## Human cytomegalovirus DUT – Deoxyuridine 5'-triphosphate nucleotidohydrolase [Q6SW70]

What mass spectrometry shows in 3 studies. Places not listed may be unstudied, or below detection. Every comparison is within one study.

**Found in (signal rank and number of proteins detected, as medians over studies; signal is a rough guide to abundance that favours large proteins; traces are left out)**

HFFF2 cells (Homo sapiens with Human betaherpesvirus 5); #2200 of 6800 (1 study)
HFFF-TERT fibroblasts (Homo sapiens with Human betaherpesvirus 5); #2900 of 7800 (1 study)
fibroblasts (Homo sapiens with human cytomegalovirus); #3800 of 6600 (1 study)